## Proteins captured by GlcNAz metabolic labelling and click enrichment in human HEK293T cells, labelled versus unlabelled (rows 1–251 of 754)

GlcNAz is an azide-bearing analogue of N-acetylglucosamine. Cells take it up through the hexosamine salvage pathway and attach it to proteins in place of O-GlcNAc, the single sugar added to serine and threonine of many nuclear and cytoplasmic proteins. Human HEK293T cells were fed GlcNAz for two days, and labelled proteins were captured on alkyne beads by click chemistry. The comparison is with cells that received no GlcNAz but were processed the same way, so proteins that bind the beads nonspecifically should not differ.

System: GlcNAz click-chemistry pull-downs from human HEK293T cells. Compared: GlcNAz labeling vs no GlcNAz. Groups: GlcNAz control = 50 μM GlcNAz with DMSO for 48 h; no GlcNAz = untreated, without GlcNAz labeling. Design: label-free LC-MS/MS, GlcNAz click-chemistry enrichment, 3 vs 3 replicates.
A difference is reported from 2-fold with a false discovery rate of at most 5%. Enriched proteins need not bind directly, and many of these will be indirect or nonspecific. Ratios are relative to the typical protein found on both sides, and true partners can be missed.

Of 2860 proteins compared, 754 were enriched.

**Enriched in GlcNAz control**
  NUP62 [P37198]: 65x, 3/3 agree
  NUP58 [Q9BVL2]: 39x, 3/3 agree
  COX17 [Q14061]: 34x, 3/3 agree
  SAP130 [Q9H0E3]: 32x, 3/3 agree
  PRRC1 [Q96M27]: 32x, 3/3 agree
  NUP214 [P35658]: 31x, 3/3 agree
  PROSER1 [Q86XN7]: 29x, 3/3 agree
  HCFC1 [P51610]: 27x, 3/3 agree
  VDAC2 [P45880]: 25x, 3/3 agree
  NUP54 [Q7Z3B4]: 25x, 3/3 agree
  CD99L2 [Q8TCZ2]: 24x, 3/3 agree
  CARM1 [Q86X55]: 23x, 3/3 agree
  SEC24B [O95487]: 23x, 3/3 agree
  MEF2D [Q14814]: 22x, 3/3 agree
  SP1 [P08047]: 22x, 3/3 agree
  SMAP1 [Q8IYB5]: 21x, 3/3 agree
  MED16 [Q9Y2X0]: 19x, 3/3 agree
  WDR77 [Q9BQA1]: 19x, 3/3 agree
  ZFR [Q96KR1]: 17x, 3/3 agree
  GPC4 [O75487]: 17x, 3/3 agree
  UBAP2 [Q5T6F2]: 16x, 3/3 agree
  KLF12 [Q9Y4X4]: 16x, 3/3 agree
  HDHD3 [Q9BSH5]: 16x, 3/3 agree
  QSER1 [Q2KHR3]: 16x, 3/3 agree
  POM121C [A8CG34]: 15x, 3/3 agree
  NFRKB [Q6P4R8]: 15x, 3/3 agree
  SS18 [Q15532]: 15x, 3/3 agree
  GPC3 [P51654]: 15x, 3/3 agree
  LAMP2 [P13473]: 15x, 3/3 agree
  RBM27 [Q9P2N5]: 15x, 3/3 agree
  WNK1 [Q9H4A3]: 14x, 3/3 agree
  SF1 [Q15637]: 14x, 3/3 agree
  C8orf33 [Q9H7E9]: 14x, 3/3 agree
  MAN2B1 [O00754]: 14x, 3/3 agree
  MEF2C [Q06413]: 14x, 3/3 agree
  LAMP1 [P11279]: 13x, 3/3 agree
  GATAD2B [Q8WXI9]: 13x, 3/3 agree
  CMC4 [P56277]: 12x, 3/3 agree
  ZFP64 [Q9NTW7]: 12x, 3/3 agree
  FOXP1 [Q9H334]: 12x, 3/3 agree
  EWSR1 [Q01844]: 12x, 3/3 agree
  GTF2A1 [P52655]: 12x, 3/3 agree
  POLR3E [Q9NVU0]: 12x, 3/3 agree
  IBA57 [Q5T440]: 12x, 3/3 agree
  SRCAP [Q6ZRS2]: 12x, 3/3 agree
  SEC31A [O94979]: 12x, 3/3 agree
  TYMS [P04818]: 12x, 3/3 agree
  NME3 [Q13232]: 11x, 3/3 agree
  SNAPIN [O95295]: 11x, 3/3 agree
  AGFG1 [P52594]: 11x, 3/3 agree
  ZC3H10 [Q96K80]: 11x, 3/3 agree
  POM121 [Q96HA1]: 11x, 3/3 agree
  VDAC3 [Q9Y277]: 11x, 3/3 agree
  MCM3AP [O60318]: 11x, 3/3 agree
  TDRKH [Q9Y2W6]: 11x, 3/3 agree
  NFYA [P23511]: 11x, 3/3 agree
  CD55 [P08174]: 11x, 3/3 agree
  NUP98 [P52948]: 10x, 3/3 agree
  PICALM [Q13492]: 10x, 3/3 agree
  GOLM1 [Q8NBJ4]: 10x, 3/3 agree
  ATF1 [P18846]: 10x, 3/3 agree
  PRKRA [O75569]: 10x, 3/3 agree
  FMC1 [Q96HJ9]: 9.8x, 3/3 agree
  POU2F1 [P14859]: 9.8x, 3/3 agree
  UBAP2L [Q14157]: 9.8x, 3/3 agree
  NUP153 [P49790]: 9.8x, 3/3 agree
  ATXN1L [P0C7T5]: 9.8x, 3/3 agree
  MIPOL1 [Q8TD10]: 9.8x, 3/3 agree
  NCSTN [Q92542]: 9.7x, 3/3 agree
  OTUD6B [Q8N6M0]: 9.7x, 3/3 agree
  CD276 [Q5ZPR3]: 9.7x, 3/3 agree
  UBQLN2 [Q9UHD9]: 9.7x, 3/3 agree
  BCL2L12 [Q9HB09]: 9.5x, 3/3 agree
  NRF1 [Q16656]: 9.5x, 3/3 agree
  DAG1 [Q14118]: 9.4x, 3/3 agree
  SEC24C [P53992]: 9.3x, 3/3 agree
  ATF7IP [Q6VMQ6]: 9.3x, 3/3 agree
  SRP19 [P09132]: 9.2x, 3/3 agree
  EXOSC6 [Q5RKV6]: 9.2x, 3/3 agree
  EYA3 [Q99504]: 9.2x, 3/3 agree
  DACH1 [Q9UI36]: 9x, 3/3 agree
  ZNF207 [O43670]: 9x, 3/3 agree
  CD59 [P13987]: 8.9x, 3/3 agree
  TAB1 [Q15750]: 8.9x, 3/3 agree
  GCAT [O75600]: 8.8x, 3/3 agree
  ZCCHC14 [Q8WYQ9]: 8.6x, 3/3 agree
  HCCS [P53701]: 8.5x, 3/3 agree
  SIX4 [Q9UIU6]: 8.4x, 3/3 agree
  CPPED1 [Q9BRF8]: 8.4x, 3/3 agree
  SRSF12 [Q8WXF0]: 8.4x, 3/3 agree
  NOTCH1 [P46531]: 8.4x, 3/3 agree
  MBNL1 [Q9NR56]: 8.4x, 3/3 agree
  FAM222B [Q8WU58]: 8.3x, 3/3 agree
  MVD [P53602]: 8.3x, 3/3 agree
  ARID3B [Q8IVW6]: 8.3x, 3/3 agree
  ADO [Q96SZ5]: 8.3x, 3/3 agree
  SEC23IP [Q9Y6Y8]: 8.3x, 3/3 agree
  PHC1 [P78364]: 8.3x, 3/3 agree
  GM2A [P17900]: 8.1x, 3/3 agree
  PDLIM7 [Q9NR12]: 8.1x, 3/3 agree
  GCLM [P48507]: 7.9x, 3/3 agree
  ZNF281 [Q9Y2X9]: 7.8x, 3/3 agree
  CREB1 [P16220]: 7.8x, 3/3 agree
  SEC24A [O95486]: 7.8x, 3/3 agree
  TSR2 [Q969E8]: 7.8x, 3/3 agree
  NSUN5 [Q96P11]: 7.7x, 3/3 agree
  TFG [Q92734]: 7.7x, 3/3 agree
  C1orf122 [Q6ZSJ8]: 7.7x, 3/3 agree
  ZC3HAV1L [Q96H79]: 7.7x, 3/3 agree
  RPP25L [Q8N5L8]: 7.6x, 3/3 agree
  BCORL1 [Q5H9F3]: 7.6x, 3/3 agree
  TAF4 [O00268]: 7.5x, 3/3 agree
  FLYWCH2 [Q96CP2]: 7.5x, 3/3 agree
  SCO2 [O43819]: 7.5x, 3/3 agree
  GATAD2A [Q86YP4]: 7.4x, 3/3 agree
  UBN2 [Q6ZU65]: 7.3x, 3/3 agree
  HSD17B10 [Q99714]: 7.3x, 3/3 agree
  TSN [Q15631]: 7.3x, 3/3 agree
  GPC6 [Q9Y625]: 7.2x, 3/3 agree
  PTGFRN [Q9P2B2]: 7.2x, 3/3 agree
  PURA [Q00577]: 7.2x, 3/3 agree
  POGZ [Q7Z3K3]: 7.2x, 3/3 agree
  RC3H2 [Q9HBD1]: 7.1x, 3/3 agree
  NUDT21 [O43809]: 7.1x, 3/3 agree
  CRELD2 [Q6UXH1]: 7.1x, 3/3 agree
  PSAP [P07602]: 7x, 3/3 agree
  HAUS4 [Q9H6D7]: 7x, 3/3 agree
  CHAC2 [Q8WUX2]: 7x, 3/3 agree
  LIN54 [Q6MZP7]: 6.9x, 3/3 agree
  PODXL [O00592]: 6.9x, 3/3 agree
  CSNK2A1 [P68400]: 6.9x, 3/3 agree
  KLF16 [Q9BXK1]: 6.9x, 3/3 agree
  NBDY [A0A0U1RRE5]: 6.8x, 3/3 agree
  TENT4B [Q8NDF8]: 6.8x, 3/3 agree
  TSC22D2 [O75157]: 6.8x, 3/3 agree
  PGLS [O95336]: 6.7x, 3/3 agree
  SETD1A [O15047]: 6.7x, 3/3 agree
  HOXB6 [P17509]: 6.7x, 3/3 agree
  ZHX1 [Q9UKY1]: 6.7x, 3/3 agree
  SEC24D [O94855]: 6.7x, 3/3 agree
  CRKL [P46109]: 6.7x, 3/3 agree
  RFC3 [P40938]: 6.6x, 3/3 agree
  AMMECR1 [Q9Y4X0]: 6.6x, 3/3 agree
  YTHDC2 [Q9H6S0]: 6.6x, 3/3 agree
  TASOR [Q9UK61]: 6.6x, 3/3 agree
  PITX2 [Q99697]: 6.5x, 3/3 agree
  CADM1 [Q9BY67]: 6.5x, 3/3 agree
  SEC61B [P60468]: 6.5x, 3/3 agree
  NCOA6 [Q14686]: 6.4x, 3/3 agree
  NCOR1 [O75376]: 6.4x, 3/3 agree
  GSTM3 [P21266]: 6.4x, 3/3 agree
  SMG7 [Q92540]: 6.4x, 3/3 agree
  CDK8 [P49336]: 6.4x, 3/3 agree
  KMT2A [Q03164]: 6.4x, 3/3 agree
  RPP30 [P78346]: 6.4x, 3/3 agree
  ATPAF1 [Q5TC12]: 6.3x, 3/3 agree
  FOXP4 [Q8IVH2]: 6.3x, 3/3 agree
  PODXL2 [Q9NZ53]: 6.3x, 3/3 agree
  MCMBP [Q9BTE3]: 6.3x, 3/3 agree
  PTRH1 [Q86Y79]: 6.3x, 3/3 agree
  CHMP1A [Q9HD42]: 6.2x, 3/3 agree
  LAGE3 [Q14657]: 6.2x, 3/3 agree
  CSTB [P04080]: 6.2x, 3/3 agree
  ZHX2 [Q9Y6X8]: 6.2x, 3/3 agree
  SCAF4 [O95104]: 6.2x, 3/3 agree
  TTN [Q8WZ42]: 6.2x, 3/3 agree
  TPP1 [O14773]: 6.2x, 3/3 agree
  TBC1D13 [Q9NVG8]: 6.1x, 3/3 agree
  MEPCE [Q7L2J0]: 6.1x, 3/3 agree
  TCERG1 [O14776]: 6x, 3/3 agree
  HOXA5 [P20719]: 6x, 3/3 agree
  ACP2 [P11117]: 6x, 3/3 agree
  NT5DC1 [Q5TFE4]: 6x, 3/3 agree
  MBNL2 [Q5VZF2]: 5.9x, 3/3 agree
  IRS2 [Q9Y4H2]: 5.9x, 3/3 agree
  DCAF5 [Q96JK2]: 5.9x, 3/3 agree
  ASAH1 [Q13510]: 5.8x, 3/3 agree
  CAPZB [P47756]: 5.8x, 3/3 agree
  AAMP [Q13685]: 5.8x, 3/3 agree
  TRIM65 [Q6PJ69]: 5.8x, 3/3 agree
  CDK4 [P11802]: 5.8x, 3/3 agree
  MED15 [Q96RN5]: 5.8x, 3/3 agree
  NHEJ1 [Q9H9Q4]: 5.8x, 3/3 agree
  CNOT2 [Q9NZN8]: 5.8x, 3/3 agree
  ASF1B [Q9NVP2]: 5.7x, 3/3 agree
  NEK7 [Q8TDX7]: 5.7x, 3/3 agree
  RFX1 [P22670]: 5.7x, 3/3 agree
  MLLT10 [P55197]: 5.7x, 3/3 agree
  NTPCR [Q9BSD7]: 5.7x, 3/3 agree
  NKX2-5 [P52952]: 5.7x, 3/3 agree
  CUTC [Q9NTM9]: 5.7x, 3/3 agree
  YTHDF1 [Q9BYJ9]: 5.7x, 3/3 agree
  GABPB1 [Q06547]: 5.7x, 3/3 agree
  C8orf82 [Q6P1X6]: 5.7x, 3/3 agree
  AIMP2 [Q13155]: 5.6x, 3/3 agree
  TYSND1 [Q2T9J0]: 5.6x, 3/3 agree
  GSR [P00390]: 5.6x, 3/3 agree
  PRCP [P42785]: 5.6x, 3/3 agree
  KEAP1 [Q14145]: 5.6x, 3/3 agree
  SCYL2 [Q6P3W7]: 5.6x, 3/3 agree
  ZNF384 [Q8TF68]: 5.6x, 3/3 agree
  ATP1B1 [P05026]: 5.5x, 3/3 agree
  THYN1 [Q9P016]: 5.5x, 3/3 agree
  BLOC1S3 [Q6QNY0]: 5.5x, 3/3 agree
  PPT1 [P50897]: 5.5x, 3/3 agree
  NRGN [Q92686]: 5.5x, 3/3 agree
  GLA [P06280]: 5.5x, 3/3 agree
  DPCD [Q9BVM2]: 5.5x, 3/3 agree
  HOXD13 [P35453]: 5.4x, 3/3 agree
  NPC1 [O15118]: 5.4x, 3/3 agree
  MGA [Q8IWI9]: 5.4x, 3/3 agree
  PRRC2C [Q9Y520]: 5.4x, 3/3 agree
  RBMS1 [P29558]: 5.4x, 3/3 agree
  SLC29A1 [Q99808]: 5.4x, 3/3 agree
  PARS2 [Q7L3T8]: 5.3x, 3/3 agree
  PCBP1 [Q15365]: 5.3x, 3/3 agree
  TAB2 [Q9NYJ8]: 5.3x, 3/3 agree
  PPP6R1 [Q9UPN7]: 5.3x, 3/3 agree
  ELF2 [Q15723]: 5.3x, 3/3 agree
  ZHX3 [Q9H4I2]: 5.3x, 3/3 agree
  CDKAL1 [Q5VV42]: 5.3x, 3/3 agree
  PFN2 [P35080]: 5.3x, 3/3 agree
  FKBP8 [Q14318]: 5.3x, 3/3 agree
  ABHD12 [Q8N2K0]: 5.2x, 3/3 agree
  GATA4 [P43694]: 5.2x, 3/3 agree
  CD320 [Q9NPF0]: 5.2x, 3/3 agree
  ATP6V1A [P38606]: 5.2x, 3/3 agree
  ADSS2 [P30520]: 5.2x, 3/3 agree
  ALCAM [Q13740]: 5.1x, 3/3 agree
  PHC3 [Q8NDX5]: 5.1x, 3/3 agree
  RRP8 [O43159]: 5.1x, 3/3 agree
  FOXK1 [P85037]: 5.1x, 3/3 agree
  CRTC2 [Q53ET0]: 5.1x, 3/3 agree
  EP400 [Q96L91]: 5.1x, 3/3 agree
  NUDT4B [A0A024RBG1]: 5.1x, 3/3 agree
  RBM26 [Q5T8P6]: 5.1x, 3/3 agree
  TAF5L [O75529]: 5x, 3/3 agree
  BICRA [Q9NZM4]: 5x, 3/3 agree
  HDHD5 [Q9BXW7]: 5x, 3/3 agree
  SAPCD2 [Q86UD0]: 5x, 3/3 agree
  RBM12 [Q9NTZ6]: 5x, 3/3 agree
  MEF2A [Q02078]: 4.9x, 3/3 agree
  PSME3 [P61289]: 4.9x, 3/3 agree
  NUP35 [Q8NFH5]: 4.9x, 3/3 agree
  PPP6R2 [O75170]: 4.9x, 3/3 agree
  GNS [P15586]: 4.9x, 3/3 agree
  DUSP11 [O75319]: 4.9x, 3/3 agree
  SCARB2 [Q14108]: 4.8x, 3/3 agree
  ZNF703 [Q9H7S9]: 4.8x, 3/3 agree
  CCDC59 [Q9P031]: 4.8x, 3/3 agree
  TNRC6C [Q9HCJ0]: 4.8x, 3/3 agree

The strongest enrichment is of classic O-GlcNAc substrates: the FG-repeat nucleoporins NUP62, NUP58, NUP54, NUP214 and POM121C, along with transcriptional regulators such as HCFC1, SP1, SAP130 and MEF2D. Fold enrichment reflects how strongly a protein is labelled relative to bead background, not how abundant it is in the cell. Azido sugars can also be built into other glycans, which may explain membrane glycoproteins such as CD99L2 and glypican-4 in the list.